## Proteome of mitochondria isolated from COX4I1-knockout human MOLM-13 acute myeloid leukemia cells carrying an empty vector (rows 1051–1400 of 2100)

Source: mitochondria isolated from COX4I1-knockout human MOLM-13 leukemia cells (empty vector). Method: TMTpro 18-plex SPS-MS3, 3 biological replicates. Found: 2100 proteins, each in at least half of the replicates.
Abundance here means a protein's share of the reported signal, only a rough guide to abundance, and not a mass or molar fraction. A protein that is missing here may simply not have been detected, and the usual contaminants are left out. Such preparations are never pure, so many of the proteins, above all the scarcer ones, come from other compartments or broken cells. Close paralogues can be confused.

CEBPA [P49715]: 0.028%, usual location: nucleus and nucleolus; OTUB1 [Q96FW1]: 0.028%, usual location: cytoplasm; DDX46 [Q7L014]: 0.028%, usual location: nucleus and cajal body; SLC25A11 [Q02978]: 0.028%, usual location: mitochondrion; MPST [P25325]: 0.028%, usual location: cytoplasm and mitochondrion; RPL26 [P61254]: 0.028%, usual location: cytoplasm; DAGLB [Q8NCG7]: 0.028%, usual location: cell membrane; MRPS25 [P82663]: 0.028%, usual location: mitochondrion; P4HA1 [P13674]: 0.028%, usual location: endoplasmic reticulum; METAP1 [P53582]: 0.027%, usual location: cytoplasm; COX4I1 [P13073]: 0.027%, usual location: mitochondrion; ITPR1 [Q14643]: 0.027%, usual location: endoplasmic reticulum and cytoplasmic vesicle; RER1 [O15258]: 0.027%, usual location: Golgi; HACD3 [Q9P035]: 0.027%, usual location: endoplasmic reticulum; NRAS [P01111]: 0.027%, usual location: cell membrane and Golgi; SMC2 [O95347]: 0.027%, usual location: nucleus and cytoplasm; SIAE [Q9HAT2]: 0.027%, usual location: lysosome and cytoplasm; AIMP1 [Q12904]: 0.027%, usual location: nucleus and cytoplasm; AP1M1 [Q9BXS5]: 0.027%, usual location: Golgi and cytoplasmic vesicle; RPS6KA3 [P51812]: 0.027%, usual location: nucleus and cytoplasm.
ALDH4A1 [P30038]: 0.027%, usual location: mitochondrion; ADGRE5 [P48960]: 0.027%, usual location: cell membrane and secreted; HMOX2 [P30519]: 0.027%, usual location: microsome membrane and endoplasmic reticulum; SEC61A1 [P61619]: 0.027%, usual location: endoplasmic reticulum; ASNS [P08243]: 0.027%; TIPRL [O75663]: 0.027%, usual location: cytoplasm; SLC2A3 [P11169]: 0.027%, usual location: cell membrane and perikaryon; LRRC57 [Q8N9N7]: 0.027%, usual location: membrane; PPT1 [P50897]: 0.027%, usual location: lysosome and secreted; ABCF2 [Q9UG63]: 0.027%; EEFSEC [P57772]: 0.027%, usual location: cytoplasm and nucleus; RPA1 [P27694]: 0.027%, usual location: nucleus and pml body; HNRNPA0 [Q13151]: 0.027%, usual location: nucleus; PRPF19 [Q9UMS4]: 0.027%, usual location: nucleus and nucleoplasm; F11R [Q9Y624]: 0.027%, usual location: cell junction and tight junction; LGALS9 [O00182]: 0.027%, usual location: cytoplasm and nucleus; DNAJC13 [O75165]: 0.027%, usual location: early endosome and early endosome membrane; SNRPG [P62308]: 0.027%, usual location: cytoplasm and cytosol; PRKAR1A [P10644]: 0.027%, usual location: cell membrane; JAGN1 [Q8N5M9]: 0.027%, usual location: endoplasmic reticulum.
BAG6 [P46379]: 0.027%, usual location: cytoplasm and cytosol; SF3B3 [Q15393]: 0.027%, usual location: nucleus; PSMD11 [O00231]: 0.027%, usual location: nucleus and cytoplasm; NAA50 [Q9GZZ1]: 0.027%, usual location: cytoplasm and nucleus; RECQL [P46063]: 0.027%, usual location: nucleus; MOGS [Q13724]: 0.027%, usual location: endoplasmic reticulum; AP3S1 [Q92572]: 0.027%, usual location: Golgi and cytoplasmic vesicle membrane; TRABD [Q9H4I3]: 0.027%; PGD [P52209]: 0.027%, usual location: cytoplasm; TPP1 [O14773]: 0.026%, usual location: lysosome and melanosome; GOSR1 [O95249]: 0.026%, usual location: Golgi; TIMM9 [Q9Y5J7]: 0.026%, usual location: mitochondrion; HCFC1 [P51610]: 0.026%, usual location: cytoplasm and nucleus; DENND3 [A2RUS2]: 0.026%, usual location: cytoplasm; SOD2 [P04179]: 0.026%, usual location: mitochondrion; YWHAB [P31946]: 0.026%, usual location: cytoplasm and melanosome; MRPS22 [P82650]: 0.026%, usual location: mitochondrion; FBL [P22087]: 0.026%, usual location: nucleus and nucleolus; HEATR1 [Q9H583]: 0.026%, usual location: nucleus and nucleolus; HDLBP [Q00341]: 0.026%, usual location: cytoplasm and nucleus.
ACTR1A [P61163]: 0.026%, usual location: cytoplasm and cytoskeleton; WDR12 [Q9GZL7]: 0.026%, usual location: nucleus and nucleolus; ALG3 [Q92685]: 0.026%, usual location: endoplasmic reticulum; NAP1L4 [Q99733]: 0.026%, usual location: nucleus and cytoplasm; FLOT2 [Q14254]: 0.026%, usual location: cell membrane and membrane; EFHD2 [Q96C19]: 0.026%, usual location: membrane raft; PAM16 [Q9Y3D7]: 0.026%, usual location: mitochondrion; PSMA4 [P25789]: 0.026%, usual location: cytoplasm and nucleus; DPM1 [O60762]: 0.026%, usual location: endoplasmic reticulum; MRPS6 [P82932]: 0.026%, usual location: mitochondrion; RTCA [O00442]: 0.026%, usual location: nucleus and nucleoplasm; ARL1 [P40616]: 0.026%, usual location: Golgi and membrane; HUWE1 [Q7Z6Z7]: 0.026%, usual location: cytoplasm and nucleus; GEMIN5 [Q8TEQ6]: 0.026%, usual location: nucleus and nucleoplasm; VPS33A [Q96AX1]: 0.026%, usual location: cytoplasmic vesicle and late endosome membrane; IGF2BP1 [Q9NZI8]: 0.026%, usual location: nucleus and cytoplasm; EMD [P50402]: 0.026%, usual location: nucleus; SNX2 [O60749]: 0.025%, usual location: early endosome membrane and cell projection; HCK [P08631]: 0.025%, usual location: lysosome and membrane; LRRC8D [Q7L1W4]: 0.025%, usual location: cell membrane and endoplasmic reticulum.
TRPV2 [Q9Y5S1]: 0.025%, usual location: cell membrane and cytoplasm; ITGB1 [P05556]: 0.025%, usual location: cell membrane and cell projection; SUPT16H [Q9Y5B9]: 0.025%, usual location: nucleus and chromosome; PIGT [Q969N2]: 0.025%, usual location: endoplasmic reticulum; EMC7 [Q9NPA0]: 0.025%, usual location: endoplasmic reticulum; PSMA3 [P25788]: 0.025%, usual location: cytoplasm and nucleus; CPM [P14384]: 0.025%, usual location: cell membrane; KDSR [Q06136]: 0.025%, usual location: endoplasmic reticulum; SNAP23 [O00161]: 0.025%, usual location: cell membrane and synapse; ANP32B [Q92688]: 0.025%, usual location: nucleus and cytoplasm; CLPB [Q9H078]: 0.025%, usual location: mitochondrion; AKR1A1 [P14550]: 0.025%, usual location: cytoplasm and cytosol; FAM136A [Q96C01]: 0.025%; NUP214 [P35658]: 0.025%, usual location: nucleus and nuclear pore complex; SEPTIN6 [Q14141]: 0.025%, usual location: cytoplasm and cytoskeleton; TUBG1 [P23258]: 0.025%, usual location: cytoplasm and cytoskeleton; GMFG [O60234]: 0.025%; ELANE [P08246]: 0.025%, usual location: cytoplasmic vesicle and phagosome; LAMP2 [P13473]: 0.025%, usual location: lysosome and endosome membrane; SSR4 [P51571]: 0.025%, usual location: endoplasmic reticulum.
DAP [P51397]: 0.025%; EIF4G1 [Q04637]: 0.025%, usual location: cytoplasm and nucleus; MED16 [Q9Y2X0]: 0.025%, usual location: nucleus; DIMT1 [Q9UNQ2]: 0.025%, usual location: nucleus and nucleoplasm; CYRIB [Q9NUQ9]: 0.024%, usual location: membrane and mitochondrion; SRP9 [P49458]: 0.024%, usual location: cytoplasm; RPS14 [P62263]: 0.024%, usual location: cytoplasm and nucleus; PRPS1 [P60891]: 0.024%; RAB10 [P61026]: 0.024%, usual location: cytoplasmic vesicle membrane and Golgi; RHOT2 [Q8IXI1]: 0.024%, usual location: mitochondrion; ELMO1 [Q92556]: 0.024%, usual location: cytoplasm and cell membrane; CORO1C [Q9ULV4]: 0.024%, usual location: cell membrane and cell projection; PREP [P48147]: 0.024%, usual location: cytoplasm; DDB1 [Q16531]: 0.024%, usual location: cytoplasm and nucleus; PMPCB [O75439]: 0.024%, usual location: mitochondrion; CNBP [P62633]: 0.024%, usual location: nucleus and cytoplasm; UBE2L3 [P68036]: 0.024%, usual location: nucleus and cytoplasm; TFB2M [Q9H5Q4]: 0.024%, usual location: mitochondrion; APAF1 [O14727]: 0.024%, usual location: cytoplasm; DECR2 [Q9NUI1]: 0.024%, usual location: peroxisome.
SEPTIN2 [Q15019]: 0.024%, usual location: cytoplasm and cytoskeleton; FAF2 [Q96CS3]: 0.024%, usual location: cytoplasm and lipid droplet; RPS17 [P08708]: 0.024%, usual location: cytoplasm and nucleus; PDS5B [Q9NTI5]: 0.024%, usual location: nucleus; ARMC6 [Q6NXE6]: 0.024%; PTCD2 [Q8WV60]: 0.024%, usual location: mitochondrion; RNASE2 [P10153]: 0.024%, usual location: lysosome and cytoplasmic granule; C8orf82 [Q6P1X6]: 0.023%; DHCR24 [Q15392]: 0.023%, usual location: endoplasmic reticulum and Golgi; TAF15 [Q92804]: 0.023%, usual location: nucleus and cytoplasm; COX7A2 [P14406]: 0.023%, usual location: mitochondrion; GLIPR2 [Q9H4G4]: 0.023%, usual location: Golgi; UTP18 [Q9Y5J1]: 0.023%, usual location: nucleus and nucleolus; GOLGA3 [Q08378]: 0.023%, usual location: cytoplasm and Golgi; XAB2 [Q9HCS7]: 0.023%, usual location: nucleus; ATG3 [Q9NT62]: 0.023%, usual location: cytoplasm; BCLAF1 [Q9NYF8]: 0.023%, usual location: cytoplasm and nucleus; TOP2A [P11388]: 0.023%, usual location: cytoplasm and nucleus; SNRPD2 [P62316]: 0.023%, usual location: cytoplasm and cytosol; EIF3M [Q7L2H7]: 0.023%, usual location: cytoplasm.
GPATCH4 [Q5T3I0]: 0.023%; CALM3 [P0DP25]: 0.023%, usual location: cytoplasm and cytoskeleton; FDPS [P14324]: 0.023%, usual location: cytoplasm; CAPNS1 [P04632]: 0.023%, usual location: cytoplasm and cell membrane; RGS19 [P49795]: 0.023%, usual location: membrane; PRAM1 [Q96QH2]: 0.023%; VAMP8 [Q9BV40]: 0.023%, usual location: lysosome and early endosome membrane; ANKRD17 [O75179]: 0.023%, usual location: cytoplasm and nucleus; NDUFB7 [P17568]: 0.023%, usual location: mitochondrion; NUP160 [Q12769]: 0.023%, usual location: nucleus and nuclear pore complex; MRPL55 [Q7Z7F7]: 0.023%, usual location: mitochondrion; PRKAA1 [Q13131]: 0.023%, usual location: cytoplasm and nucleus; PSAT1 [Q9Y617]: 0.023%; NFS1 [Q9Y697]: 0.023%, usual location: mitochondrion and cytoplasm; SMARCD2 [Q92925]: 0.022%, usual location: nucleus; GLRX3 [O76003]: 0.022%, usual location: cytoplasm and cytosol; MCAT [Q8IVS2]: 0.022%, usual location: mitochondrion; COX20 [Q5RI15]: 0.022%, usual location: mitochondrion; H2AC25 [Q7L7L0]: 0.022%, usual location: nucleus and chromosome; CLCN7 [P51798]: 0.022%, usual location: lysosome.
MTCH1 [Q9NZJ7]: 0.022%, usual location: mitochondrion; RAB35 [Q15286]: 0.022%, usual location: cell membrane and membrane; MYL6 [P60660]: 0.022%; PKN1 [Q16512]: 0.022%, usual location: cytoplasm and nucleus; TNPO2 [O14787]: 0.022%, usual location: cytoplasm and nucleus; VKORC1L1 [Q8N0U8]: 0.022%, usual location: endoplasmic reticulum; IBA57 [Q5T440]: 0.022%, usual location: mitochondrion; SNRPB [P14678]: 0.022%, usual location: cytoplasm and cytosol; SLC29A1 [Q99808]: 0.022%, usual location: basolateral cell membrane and apical cell membrane; MRPL2 [Q5T653]: 0.022%, usual location: mitochondrion; GRK2 [P25098]: 0.022%, usual location: cytoplasm and cell membrane; NIPA2 [Q8N8Q9]: 0.022%, usual location: cell membrane and early endosome; CCDC124 [Q96CT7]: 0.022%, usual location: cytoplasm and cytoskeleton; TMEM11 [P17152]: 0.022%, usual location: mitochondrion; STK4 [Q13043]: 0.022%, usual location: cytoplasm and nucleus; SEPTIN9 [Q9UHD8]: 0.022%, usual location: cytoplasm and cytoskeleton; MT-ND5 [P03915]: 0.022%, usual location: mitochondrion; ERGIC3 [Q9Y282]: 0.022%, usual location: endoplasmic reticulum and Golgi; TMX2 [Q9Y320]: 0.022%, usual location: endoplasmic reticulum and mitochondrion; THRAP3 [Q9Y2W1]: 0.022%, usual location: nucleus and nucleoplasm.
MFF [Q9GZY8]: 0.022%, usual location: mitochondrion and peroxisome; TMEM109 [Q9BVC6]: 0.022%, usual location: nucleus and endoplasmic reticulum; PRDX4 [Q13162]: 0.022%, usual location: cytoplasm and endoplasmic reticulum; SRRT [Q9BXP5]: 0.022%, usual location: nucleus and nucleoplasm; FUNDC2 [Q9BWH2]: 0.022%, usual location: mitochondrion and nucleus; MAPKAPK2 [P49137]: 0.022%, usual location: cytoplasm and nucleus; PRDX2 [P32119]: 0.022%, usual location: cytoplasm; VSIR [Q9H7M9]: 0.022%, usual location: cell membrane; RCC1L [Q96I51]: 0.021%, usual location: mitochondrion; IDH3G [P51553]: 0.021%, usual location: mitochondrion; DDRGK1 [Q96HY6]: 0.021%, usual location: endoplasmic reticulum; B3GAT3 [O94766]: 0.021%, usual location: Golgi; TMEM160 [Q9NX00]: 0.021%, usual location: mitochondrion; EFR3A [Q14156]: 0.021%, usual location: cell membrane and cytoplasm; EIF2S2 [P20042]: 0.021%, usual location: cytoplasm and cytosol; CNPY2 [Q9Y2B0]: 0.021%, usual location: endoplasmic reticulum; ABHD14B [Q96IU4]: 0.021%, usual location: cytoplasm and nucleus; CALCOCO2 [Q13137]: 0.021%, usual location: cytoplasm and perinuclear region; HACL1 [Q9UJ83]: 0.021%, usual location: peroxisome; RBBP7 [Q16576]: 0.021%, usual location: nucleus.
SEC24D [O94855]: 0.021%, usual location: cytoplasmic vesicle and copii-coated vesicle membrane; VAMP7 [P51809]: 0.021%, usual location: cytoplasmic vesicle and secretory vesicle membrane; YWHAH [Q04917]: 0.021%; COPS8 [Q99627]: 0.021%, usual location: cytoplasm and nucleus; MRPL44 [Q9H9J2]: 0.021%, usual location: mitochondrion; TMEM87A [Q8NBN3]: 0.021%, usual location: cell membrane and Golgi; LARP1 [Q6PKG0]: 0.021%, usual location: cytoplasm and cytoplasmic granule; PPP2CB [P62714]: 0.021%, usual location: cytoplasm and nucleus; MAT2A [P31153]: 0.021%; TMEM33 [P57088]: 0.021%, usual location: endoplasmic reticulum and melanosome; APEX1 [P27695]: 0.021%, usual location: nucleus and nucleolus; PLXDC2 [Q6UX71]: 0.021%, usual location: membrane; ARFGEF2 [Q9Y6D5]: 0.021%, usual location: cytoplasm and membrane; MRPS30 [Q9NP92]: 0.021%, usual location: mitochondrion; SRSF1 [Q07955]: 0.021%, usual location: cytoplasm and nucleus; DNMT1 [P26358]: 0.021%, usual location: nucleus; POLR2A [P24928]: 0.021%, usual location: nucleus and cytoplasm; LEMD2 [Q8NC56]: 0.021%, usual location: nucleus and cytoplasm; RPS20 [P60866]: 0.021%, usual location: cytoplasm; RBM39 [Q14498]: 0.021%, usual location: nucleus.
MRPS33 [Q9Y291]: 0.021%, usual location: mitochondrion; EIF3E [P60228]: 0.021%, usual location: cytoplasm and nucleus; PPP1R27 [Q86WC6]: 0.02%; RPS5 [P46782]: 0.02%, usual location: cytoplasm and nucleus; AP2S1 [P53680]: 0.02%, usual location: cell membrane and membrane; RPF2 [Q9H7B2]: 0.02%, usual location: nucleus and nucleolus; EIF4A2 [Q14240]: 0.02%; NCAPD2 [Q15021]: 0.02%, usual location: nucleus and cytoplasm; RFC5 [P40937]: 0.02%, usual location: nucleus; BCKDK [O14874]: 0.02%, usual location: mitochondrion; PTGES3 [Q15185]: 0.02%, usual location: cytoplasm; TUBB4B [P68371]: 0.02%, usual location: cytoplasm and cytoskeleton; SNX6 [Q9UNH7]: 0.02%, usual location: early endosome and early endosome membrane; RO60 [P10155]: 0.02%, usual location: cytoplasm; CGAS [Q8N884]: 0.02%, usual location: nucleus and chromosome; HVCN1 [Q96D96]: 0.02%, usual location: cell membrane and apical cell membrane; PSMC1 [P62191]: 0.02%, usual location: cytoplasm and nucleus; NUP54 [Q7Z3B4]: 0.02%, usual location: nucleus and nuclear pore complex; ARPC3 [O15145]: 0.02%, usual location: cytoplasm and cytoskeleton; NIBAN1 [Q9BZQ8]: 0.02%, usual location: cytoplasm and membrane.
SORD [Q00796]: 0.02%, usual location: mitochondrion and cell projection; APPL1 [Q9UKG1]: 0.02%, usual location: early endosome membrane and nucleus; PPIL1 [Q9Y3C6]: 0.02%, usual location: nucleus; GNG5 [P63218]: 0.02%, usual location: cell membrane; NDUFB8 [O95169]: 0.02%, usual location: mitochondrion; TAP2 [Q03519]: 0.02%, usual location: endoplasmic reticulum; SEC62 [Q99442]: 0.02%, usual location: endoplasmic reticulum; NOLC1 [Q14978]: 0.02%, usual location: nucleus and nucleolus; WDFY1 [Q8IWB7]: 0.02%, usual location: early endosome; GNPAT [O15228]: 0.02%, usual location: peroxisome; OTULINL [Q9NUU6]: 0.02%, usual location: cytoplasm and endoplasmic reticulum; RAB1B [Q9H0U4]: 0.02%, usual location: cytoplasm and membrane; TM9SF4 [Q92544]: 0.02%, usual location: membrane and Golgi; GALK1 [P51570]: 0.02%; EIF3K [Q9UBQ5]: 0.02%, usual location: nucleus and cytoplasm; HNRNPUL2 [Q1KMD3]: 0.02%, usual location: nucleus; STT3B [Q8TCJ2]: 0.02%, usual location: endoplasmic reticulum; RPS13 [P62277]: 0.019%, usual location: cytoplasm and nucleus; RPA2 [P15927]: 0.019%, usual location: nucleus and pml body; MGST1 [P10620]: 0.019%, usual location: endoplasmic reticulum and mitochondrion.
TRAM1 [Q15629]: 0.019%, usual location: endoplasmic reticulum; UTP20 [O75691]: 0.019%, usual location: nucleus and nucleolus; BCKDHA [P12694]: 0.019%, usual location: mitochondrion; YARS2 [Q9Y2Z4]: 0.019%, usual location: mitochondrion; VAT1 [Q99536]: 0.019%, usual location: cytoplasm and mitochondrion; KIF14 [Q15058]: 0.019%, usual location: nucleus and cytoplasm; MRPS15 [P82914]: 0.019%, usual location: mitochondrion; RHOG [P84095]: 0.019%, usual location: cell membrane; PWP2 [Q15269]: 0.019%, usual location: nucleus and nucleolus; SEC13 [P55735]: 0.019%, usual location: cytoplasmic vesicle and copii-coated vesicle membrane; FDFT1 [P37268]: 0.019%, usual location: endoplasmic reticulum; PRTN3 [P24158]: 0.019%, usual location: cytoplasmic granule and secreted; HLA-A [P04439]: 0.019%, usual location: cell membrane and endoplasmic reticulum; NUP133 [Q8WUM0]: 0.019%, usual location: nucleus and nuclear pore complex; ARMC10 [Q8N2F6]: 0.019%, usual location: endoplasmic reticulum and mitochondrion; KIF5B [P33176]: 0.019%, usual location: cytoplasm and cytoskeleton; TMEM192 [Q8IY95]: 0.019%, usual location: lysosome and late endosome; LYPLA1 [O75608]: 0.019%, usual location: cytoplasm and cell membrane; PGRMC2 [O15173]: 0.019%, usual location: membrane and nucleus; SNRNP70 [P08621]: 0.019%, usual location: nucleus and nucleoplasm.
EMC2 [Q15006]: 0.019%, usual location: endoplasmic reticulum; KPNA3 [O00505]: 0.019%, usual location: cytoplasm and nucleus; ABHD10 [Q9NUJ1]: 0.019%, usual location: mitochondrion; MDN1 [Q9NU22]: 0.019%, usual location: nucleus and nucleolus; CTSS [P25774]: 0.019%, usual location: lysosome and secreted; PMVK [Q15126]: 0.019%, usual location: cytoplasm and cytosol; PSMC2 [P35998]: 0.019%, usual location: cytoplasm; SURF4 [O15260]: 0.019%, usual location: endoplasmic reticulum and Golgi; FMNL1 [O95466]: 0.019%, usual location: cytoplasm and cell membrane; ITGAM [P11215]: 0.019%, usual location: cell membrane and membrane raft; PRKCB [P05771]: 0.019%, usual location: cytoplasm and nucleus; PCMT1 [P22061]: 0.019%, usual location: cytoplasm and cytosol; TACO1 [Q9BSH4]: 0.019%, usual location: mitochondrion; RAB8A [P61006]: 0.019%, usual location: cell membrane and Golgi; IRF2BP2 [Q7Z5L9]: 0.019%, usual location: cytoplasm and nucleus; S100A9 [P06702]: 0.019%, usual location: secreted and cytoplasm; RAP2B [P61225]: 0.019%, usual location: recycling endosome membrane; LARS2 [Q15031]: 0.019%, usual location: mitochondrion; ANXA7 [P20073]: 0.019%; SRSF9 [Q13242]: 0.018%, usual location: nucleus.
PPOX [P50336]: 0.018%, usual location: mitochondrion; CELF2 [O95319]: 0.018%, usual location: nucleus and cytoplasm; CERS6 [Q6ZMG9]: 0.018%, usual location: endoplasmic reticulum; EIF3I [Q13347]: 0.018%, usual location: cytoplasm; WNK1 [Q9H4A3]: 0.018%, usual location: cytoplasm and nucleus; EXOC4 [Q96A65]: 0.018%, usual location: midbody and midbody ring; SRSF7 [Q16629]: 0.018%, usual location: nucleus and cytoplasm; RRP1 [P56182]: 0.018%, usual location: nucleus and nucleolus; BAK1 [Q16611]: 0.018%, usual location: mitochondrion; RAB3GAP1 [Q15042]: 0.018%, usual location: cytoplasm and endoplasmic reticulum; VRK1 [Q99986]: 0.018%, usual location: nucleus and cytoplasm; ABCF1 [Q8NE71]: 0.018%, usual location: cytoplasm and nucleus; RPL28 [P46779]: 0.018%, usual location: cytoplasm; CD47 [Q08722]: 0.018%, usual location: cell membrane; PCNT [O95613]: 0.018%, usual location: cytoplasm and cytoskeleton; ERMP1 [Q7Z2K6]: 0.018%, usual location: endoplasmic reticulum; IGF2BP3 [O00425]: 0.018%, usual location: nucleus and cytoplasm; HDAC1 [Q13547]: 0.018%, usual location: nucleus; NDUFAF2 [Q8N183]: 0.018%, usual location: mitochondrion; PSMD13 [Q9UNM6]: 0.018%.
CNOT1 [A5YKK6]: 0.018%, usual location: cytoplasm and p-body; NUP43 [Q8NFH3]: 0.018%, usual location: chromosome and centromere; AAK1 [Q2M2I8]: 0.018%, usual location: cell membrane and membrane; PNN [Q9H307]: 0.018%, usual location: nucleus and cell junction; MT-CO2 [P00403]: 0.018%, usual location: mitochondrion; MRPL1 [Q9BYD6]: 0.018%, usual location: mitochondrion; HLA-B [P01889]: 0.018%, usual location: cell membrane and endoplasmic reticulum; CCAR2 [Q8N163]: 0.018%, usual location: nucleus and cytoplasm; VTA1 [Q9NP79]: 0.018%, usual location: cytoplasm and endosome membrane; ALG5 [Q9Y673]: 0.018%, usual location: endoplasmic reticulum; TMOD2 [Q9NZR1]: 0.018%, usual location: cytoplasm and cytoskeleton; AKAP1 [Q92667]: 0.018%, usual location: mitochondrion; VPS26B [Q4G0F5]: 0.018%, usual location: cytoplasm and membrane; OSBP [P22059]: 0.018%, usual location: cytoplasm and cytosol; UQCR10 [Q9UDW1]: 0.018%, usual location: mitochondrion; TNPO3 [Q9Y5L0]: 0.018%, usual location: nucleus and cytoplasm; SLC2A1 [P11166]: 0.018%, usual location: cell membrane and melanosome; RPL37A [P61513]: 0.018%, usual location: cytoplasm; EPB41 [P11171]: 0.018%, usual location: cytoplasm and cytoskeleton; SF3B5 [Q9BWJ5]: 0.018%, usual location: nucleus.
RPL27A [P46776]: 0.018%, usual location: cytoplasm; ATP2A3 [Q93084]: 0.017%, usual location: nucleus and endoplasmic reticulum; MOB1B [Q7L9L4]: 0.017%, usual location: cytoplasm and nucleus; SUGT1 [Q9Y2Z0]: 0.017%, usual location: cytoplasm and nucleus; DHX36 [Q9H2U1]: 0.017%, usual location: nucleus and cytoplasm; TMED3 [Q9Y3Q3]: 0.017%, usual location: endoplasmic reticulum and Golgi; EIF3H [O15372]: 0.017%, usual location: cytoplasm; PTRH2 [Q9Y3E5]: 0.017%, usual location: mitochondrion; HNRNPH1 [P31943]: 0.017%, usual location: nucleus and nucleoplasm; ANKRD27 [Q96NW4]: 0.017%, usual location: early endosome and late endosome.